Chlamydomonas reinhardtii CHLRE_17g745097v5 (FAS1 domain-containing protein)

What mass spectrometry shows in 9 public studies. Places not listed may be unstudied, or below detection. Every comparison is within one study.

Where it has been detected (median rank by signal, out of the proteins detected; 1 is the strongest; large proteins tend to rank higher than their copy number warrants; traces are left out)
- cultured cells: #1700 of 3600 (7 studies, 770 to 2300)

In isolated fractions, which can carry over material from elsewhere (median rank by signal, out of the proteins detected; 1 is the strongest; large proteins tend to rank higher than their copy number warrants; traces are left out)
- cultured cells, extracellular vesicles: #360 of 1400 (1 study)

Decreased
- Chlamydomonas reinhardtii cells grown photoautotrophically in TP medium (strains CC-124, CC-125 and CC-4375 IFT46::YFP); high light for 24 h vs normal light: 1.6× (n=12)